## Mus musculus Transformation-related protein 53-binding protein 2 (Trp53bp2)

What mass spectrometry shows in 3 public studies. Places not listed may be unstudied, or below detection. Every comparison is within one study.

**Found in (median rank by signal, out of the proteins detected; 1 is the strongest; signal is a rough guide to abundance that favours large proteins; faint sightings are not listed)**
MH22a cells [no. 2400 of 6300 (1 study)]
somites [no. 3000 of 7500 (1 study)]
anterior presomitic mesoderm [no. 3100 of 7500 (1 study)]
posterior presomitic mesoderm [no. 3400 of 7400 (1 study)]
fibroblasts [no. 5400 of 7900 (1 study)]